== MICOS complex subunit MIC19 (CHCHD3), Bos taurus ==

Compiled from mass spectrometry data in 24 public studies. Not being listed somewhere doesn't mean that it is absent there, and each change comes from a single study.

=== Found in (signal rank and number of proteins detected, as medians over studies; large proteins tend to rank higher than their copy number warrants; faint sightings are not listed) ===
- embryo; no. 280 of 1700 (1 study)
- 8-12 cell embryo; no. 280 of 1600 (1 study)
- 4-6 cell embryo; no. 300 of 1600 (1 study)
- soft palate epithelial cells (Bos taurus with Foot-and-mouth disease virus); no. 390 of 2400 (1 study)
- oocytes; no. 230 of 700 (2 studies, 170 to 280)
- kidney; no. 670 of 5200 (1 study)
- cumulus cells; no. 440 of 2100 (1 study)
- testis; no. 670 of 4400 (1 study)
- MDBK cells; no. 620 of 3100 (1 study)
- MDBK cells (Bos taurus with Caprine alphaherpesvirus 1); no. 630 of 3100 (1 study)
- myoblasts; no. 840 of 4800 (1 study)
- blastocyst; no. 580 of 2200 (2 studies, 490 to 660)
- cerebral cortex; no. 520 of 1200 (1 study)
- skeletal muscle; no. 460 of 940 (1 study)
- sperm; no. 650 of 1700 (3 studies, 480 to 660)
- corpus luteum; no. 790 of 1700 (1 study)
- rumen epithelium; no. 1100 of 3000 (1 study)
- granulosa cells; no. 1400 of 4100 (1 study)
- anterior pituitary; no. 1500 of 3800 (1 study)
- endometrial epithelial cells; no. 1000 of 1700 (1 study)
- arcuate nucleus; no. 2500 of 4300 (1 study)

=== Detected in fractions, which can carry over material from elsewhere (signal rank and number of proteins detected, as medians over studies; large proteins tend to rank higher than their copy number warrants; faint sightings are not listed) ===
- heart, mitochondria; no. 65 of 3500 (1 study)
- rod outer segments, membranes; no. 600 of 2900 (1 study)

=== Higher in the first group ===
- pregnancy month 1-2 vs estrous cycle day 8-12 [corpus luteum of German Fleckvieh dairy cows]: 1.8x (n=8)